Influenza A (H1N1) at low dose versus mock in human iPSC-derived neurons, 5 days

Neurons differentiated for 21 days from KOLF2.1J iPSCs through induced NGN2 expression were exposed for two hours to influenza A/PR/8/34 (H1N1) at one virus per ten cells, or to diluent. Both sets were harvested five days later to look for lasting effects of a low-level exposure.

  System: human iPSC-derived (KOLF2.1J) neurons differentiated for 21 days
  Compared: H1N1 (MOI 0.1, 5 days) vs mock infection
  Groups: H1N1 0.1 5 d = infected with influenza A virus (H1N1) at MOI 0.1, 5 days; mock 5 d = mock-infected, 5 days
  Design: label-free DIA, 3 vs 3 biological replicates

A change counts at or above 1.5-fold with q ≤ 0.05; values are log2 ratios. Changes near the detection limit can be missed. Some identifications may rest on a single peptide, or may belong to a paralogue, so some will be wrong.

Of 7758 proteins tested, 4 were higher and none lower in “H1N1 0.1 5 d” than in “mock 5 d”.

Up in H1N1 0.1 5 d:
gene	name	log2_ratio
NP	Nucleoprotein	+8.2
NS	Non-structural protein 1	+7.5
HA	Hemagglutinin	+7.0
M	Matrix protein 1	+2.7

Four influenza proteins rise: nucleoprotein, NS1, hemagglutinin and matrix protein 1, so viral protein is still present five days after a low-level exposure.